== Mus musculus Rpsa, Small ribosomal subunit protein uS2 [P14206] (entries 1 to 207 of 623) ==

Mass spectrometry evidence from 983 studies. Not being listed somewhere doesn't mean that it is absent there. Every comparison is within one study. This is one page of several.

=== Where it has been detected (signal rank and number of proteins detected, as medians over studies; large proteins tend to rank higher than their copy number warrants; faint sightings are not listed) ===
* C2C12 cells	#29 of 4900 (3 studies, 27 to 160)
* preCFU-E bone marrow progenitors	#31 of 4400 (1 study)
* retinal progenitor cells	#38 of 4700 (1 study)
* Paneth cells	#38 of 4600 (1 study)
* cytotoxic T cells	#49 of 6600 (5 studies, 44 to 62)
* mIMCD-3 cells	#46 of 5100 (2 studies, 22 to 69)
* IMG microglial cells	#60 of 7700 (2 studies, 49 to 72)
* Pfa1 cells	#45 of 4100 (1 study)
* BV-2 cells	#55 of 6000 (5 studies, 38 to 80)
* activated B cells	#64 of 7800 (2 studies, 52 to 76)
* Ba/F3 cells	#53 of 4900 (3 studies, 28 to 120)
* small cell lung cancer cells	#61 of 5700 (1 study)
* hepatoma cells	#75 of 8600 (1 study)
* CLU177 cells	#52 of 4100 (1 study)
* T-cell blasts	#53 of 4100 (1 study)
* thymus	#73 of 7800 (3 studies, 65 to 86)
* CGR8 cells	#64 of 6000 (1 study)
* gastruloids	#59 of 5000 (1 study)
* BMA3.1A7 cells	#62 of 5500 (1 study)
* cardiac outflow tract	#67 of 6200 (1 study)
* CT26 cells	#39 of 2100 (1 study)
* head	#65 of 5800 (1 study)
* embryonic stem cells	#61 of 4900 (26 studies, middle half 48 to 100)
* anterior presomitic mesoderm	#76 of 7500 (1 study)
* somites	#77 of 7500 (1 study)
* splenic marginal zone B cells	#64 of 4900 (1 study)
* neuroblastoma tumor	#84 of 8200 (2 studies, 74 to 93)
* marginal zone B cells	#65 of 4900 (1 study)
* 3T3-L1 adipocytes	#51 of 3000 (1 study)
* leukemia stem cells	#73 of 6100 (2 studies, 71 to 75)
* pre-B cells	#52 of 3000 (2 studies, 36 to 67)
* fetal liver HSPCs	#58 of 3800 (1 study)
* Renca cells	#29 of 920 (1 study)
* bone marrow stromal cells	#27 of 800 (1 study)
* blastocyst	#62 of 4200 (5 studies, 36 to 71)
* J774A.1 cells	#74 of 5900 (1 study)
* Paneth cells (Mus musculus with Salmonella enterica)	#65 of 4600 (1 study)
* mammary tumor cells	#51 of 2800 (2 studies, 27 to 75)
* pancreatic epithelial cells	#72 of 5400 (1 study)
* blood progenitor cells	#90 of 8300 (1 study)
* induced regulatory T cells	#63 of 3800 (1 study)
* preMegE bone marrow progenitors	#67 of 4200 (1 study)
* NIH-3T3 cells	#66 of 4100 (10 studies, middle half 44 to 140)
* hematopoietic progenitor cells	#84 of 6600 (1 study)
* spleen T cells	#60 of 3300 (1 study)
* LSK hematopoietic stem and progenitor cells	#41 of 1500 (1 study)
* tail tendon	#51 of 2300 (1 study)
* CD8+ T cells	#86 of 6500 (15 studies, middle half 74 to 110)
* posterior presomitic mesoderm	#94 of 7400 (1 study)
* spermatocytes	#92 of 7000 (1 study)
* γδT17 cells	#90 of 6100 (1 study)
* activated T cells	#55 of 2300 (1 study)
* LM3 cells	#88 of 5800 (1 study)
* C2C12 myoblasts	#49 of 1700 (1 study)
* Hepa 1-6 cells	#93 of 6100 (2 studies, 90 to 96)
* Hoxb8 progenitor cells	#82 of 4800 (1 study)
* Pfa1 embryonic fibroblasts	#52 of 1900 (1 study)
* embryonic fibroblasts	#84 of 4800 (26 studies, middle half 55 to 110)
* pancreas	#38 of 960 (5 studies, 21 to 170)
* reticulocytes	#55 of 2000 (1 study)
* iKras PDAC cells	#89 of 5100 (1 study)
* NCU10K cells	#75 of 3600 (1 study)
* neural stem cells	#75 of 3600 (4 studies, 15 to 270)
* neocortex	#91 of 5100 (1 study)
* intestinal organoids	#87 of 4600 (3 studies, 62 to 91)
* Neuro-2a cells	#96 of 5200 (4 studies, 15 to 160)
* calvarial osteoblasts	#92 of 4800 (1 study)
* GT1-7 cells	#82 of 3700 (1 study)
* AML12 cells	#87 of 4100 (3 studies, 36 to 92)
* MEF cells	#99 of 5100 (1 study)
* inhibitory forebrain neurons	#85 of 3800 (1 study)
* primary myoblasts	#98 of 5000 (2 studies, 84 to 110)
* RIL-175 cells	#61 of 1900 (1 study)
* bEnd.3 cells	#100 of 5300 (2 studies, 59 to 150)
* osteoclasts	#83 of 3400 (1 study)
* embryonic cerebral cortex	#110 of 6200 (2 studies, 96 to 130)
* pericytes	#100 of 5000 (1 study)
* RAW264.7 cells	#88 of 3800 (6 studies, 36 to 300)
* kidney medullary cells	#93 of 4200 (1 study)
* pluripotent stem cells	#120 of 7000 (1 study)
* C2C12 myotubes	#89 of 3700 (4 studies, 86 to 200)
* MutuDC cells	#120 of 6400 (1 study)
* granulosa cells	#85 of 3200 (1 study)
* ovary	#120 of 6900 (2 studies, 85 to 160)
* immortalized macrophages	#90 of 3400 (2 studies, 65 to 120)
* pancreatic cancer cells	#130 of 7100 (1 study)
* astrocytes	#130 of 6800 (2 studies, 64 to 190)
* forepaw	#92 of 3500 (1 study)
* AML cells	#120 of 5600 (1 study)
* lung adenocarcinoma cells	#120 of 5500 (1 study)
* peritoneal macrophages	#140 of 6800 (1 study)
* proximal colon	#130 of 5900 (1 study)
* distal colon	#130 of 6000 (1 study)
* neural progenitor cells	#85 of 2400 (3 studies, 82 to 120)
* cortical cultures	#91 of 2700 (2 studies, 71 to 110)
* paw skin	#160 of 6900 (2 studies, 120 to 190)
* stomach	#160 of 7700 (3 studies, 150 to 290)
* mini-oocytes	#150 of 6000 (1 study)
* muscle satellite cells	#98 of 2700 (1 study)
* MIN6 cells	#140 of 5600 (2 studies, 130 to 150)
* spleen	#150 of 6300 (12 studies, middle half 120 to 250)
* muscle stem cells	#150 of 5900 (2 studies, 110 to 180)
* Y1 cells	#110 of 3400 (1 study)
* MPC3 cells	#96 of 2500 (1 study)
* colon crypt stem cells	#77 of 1600 (1 study)
* activated splenocytes	#140 of 5000 (1 study)
* cortical cultures (Mus musculus with Human alphaherpesvirus 1)	#120 of 4100 (1 study)
* splenic red pulp macrophages	#160 of 6400 (1 study)
* CD4+ T cells	#150 of 6100 (9 studies, middle half 110 to 240)
* back skin	#120 of 3600 (1 study)
* pancreatic beta cells	#100 of 2700 (2 studies, 97 to 110)
* bone marrow monocytes	#130 of 4100 (1 study)
* hippocampal neurons	#170 of 7300 (2 studies, 170 to 180)
* ML-1 cells	#170 of 7000 (1 study)
* gonadal white adipocytes	#180 of 7600 (1 study)
* splenic CD4+ T cells	#85 of 1700 (1 study)
* cecal submucosal edema	#94 of 2100 (1 study)
* TtT/GF cells	#92 of 2000 (1 study)
* lymph node fibroblastic reticular cells	#110 of 2800 (1 study)
* reprogrammed hepatocytes	#130 of 3800 (1 study)
* intestinal crypt (Paneth cell-enriched)	#68 of 1000 (1 study)
* bone marrow-derived macrophages	#130 of 3600 (13 studies, middle half 97 to 200)
* natural killer cells	#150 of 4600 (2 studies, 100 to 200)
* colon secretory progenitor cells	#77 of 1100 (1 study)
* subcutaneous white adipose tissue	#180 of 6100 (3 studies, 160 to 390)
* embryo	#170 of 5400 (2 studies, 50 to 290)
* peritoneal exudate cells	#160 of 4700 (1 study)
* bone marrow-derived macrophages (Mus musculus with Mycobacterium avium)	#110 of 2100 (1 study)
* small intestine	#180 of 6000 (2 studies, 130 to 240)
* cecum	#150 of 4200 (1 study)
* Hoxb8-derived macrophages	#170 of 5100 (2 studies, 110 to 230)
* liver endothelial cells	#150 of 4100 (1 study)
* cortical neurons	#170 of 4900 (9 studies, middle half 140 to 260)
* pancreatic islets	#180 of 5500 (7 studies, 78 to 960)
* monocytic MDSCs	#100 of 1900 (1 study)
* microglia	#180 of 5600 (10 studies, middle half 140 to 200)
* prostate	#130 of 3100 (2 studies, 130 to 140)
* round spermatids	#190 of 6100 (2 studies, 180 to 200)
* lymph node T cells	#210 of 7000 (1 study)
* colon absorptive progenitor cells	#100 of 1600 (1 study)
* bone marrow pro/pre-B cells	#160 of 4200 (1 study)
* fibroblasts	#200 of 6400 (2 studies, 57 to 350)
* immortalized bone marrow-derived macrophages	#170 of 4400 (5 studies, 82 to 190)
* cochlea	#92 of 1300 (1 study)
* forearm bone	#210 of 6400 (1 study)
* macrophages	#190 of 5500 (2 studies, 150 to 240)
* intestinal epithelial cells	#220 of 7300 (1 study)
* calvaria	#180 of 4600 (1 study)
* renal proximal tubule cells	#120 of 2000 (1 study)
* cancer-associated fibroblasts	#200 of 5500 (1 study)
* spinal cord macrophages	#240 of 8400 (1 study)
* peritoneal mast cells	#180 of 4700 (1 study)
* colon	#160 of 3300 (12 studies, middle half 130 to 190)
* morula	#140 of 2400 (4 studies, 58 to 180)
* lacrimal gland	#110 of 1500 (1 study)
* femur	#180 of 3700 (2 studies, 160 to 190)
* pelvis	#220 of 6100 (1 study)
* bone marrow	#150 of 2600 (5 studies, 88 to 230)
* cortical thymic epithelial cells	#160 of 2900 (1 study)
* lung fibroblasts	#250 of 7100 (1 study)
* lens	#170 of 3100 (2 studies, 120 to 210)
* germinal vesicle oocytes	#190 of 3800 (2 studies, 150 to 220)
* colon tuft cells	#88 of 830 (1 study)
* alveolar macrophages	#200 of 4000 (1 study)
* hippocampal CA pyramidal cell layer	#190 of 3800 (1 study)
* hepatocellular carcinoma tumor	#100 of 1100 (1 study)
* ileum	#130 of 1600 (3 studies, 110 to 140)
* kidney abscess (Mus musculus with Staphylococcus aureus)	#150 of 2100 (1 study)
* naive CD8+ T cells	#220 of 4700 (2 studies, 210 to 230)
* Hoxb8-FL cells	#170 of 2600 (1 study)
* colon enterocytes	#130 of 1500 (1 study)
* lung tumor	#240 of 5000 (2 studies, 120 to 350)
* large intestine	#280 of 7300 (1 study)
* testis	#240 of 5200 (9 studies, middle half 190 to 320)
* cortical GFP-negative cells	#210 of 3900 (2 studies, 170 to 250)
* peripheral nerve	#180 of 2900 (1 study)
* lineage-negative bone marrow cells	#220 of 4000 (1 study)
* dentate gyrus granule cell layer	#210 of 3700 (1 study)
* T cells	#250 of 5100 (4 studies, 49 to 550)
* small intestine epithelium	#230 of 4200 (2 studies, 160 to 300)
* forebrain excitatory neurons	#240 of 4700 (1 study)
* midbrain	#260 of 5100 (1 study)
* bone marrow-derived dendritic cells	#200 of 2900 (2 studies, 160 to 240)
* periodontal ligament	#82 of 500 (1 study)
* cardiac endothelial cells	#170 of 2100 (1 study)
* E0771 cells	#290 of 6000 (1 study)
* liver	#250 of 4500 (97 studies, middle half 160 to 370)
* glomeruli	#370 of 9700 (1 study)
* submandibular gland	#240 of 3900 (1 study)
* cone photoreceptors	#130 of 1100 (1 study)
* cultured microglia	#330 of 7000 (1 study)
* spleen B cells	#300 of 5900 (2 studies, 180 to 420)
* cortical neurons (Mus musculus with West Nile virus)	#280 of 4800 (1 study)
* spermatogonia	#310 of 5900 (2 studies, 61 to 550)
* skeletal muscle endothelial cells	#110 of 810 (1 study)
* lung tumor-derived cells	#170 of 1800 (1 study)
* primary neurons	#290 of 5000 (2 studies, 240 to 340)
* preosteoclasts	#300 of 5600 (1 study)
* bone marrow-derived dendritic cells (Mus musculus with Murine coronavirus)	#200 of 2600 (1 study)
* embryo head	#350 of 7400 (1 study)
* dorsal root ganglion	#360 of 7900 (3 studies, 110 to 430)
* intestinal juice	#78 of 360 (1 study)
* jejunum	#280 of 4500 (4 studies, 65 to 510)
* abscess interface (Mus musculus with Staphylococcus aureus)	#190 of 2200 (1 study)
* primary hepatocytes	#290 of 4900 (2 studies, 200 to 380)
* EpH4 cells	#180 of 1800 (1 study)
* ileum (Mus musculus with Schistosoma mansoni)	#140 of 1100 (1 study)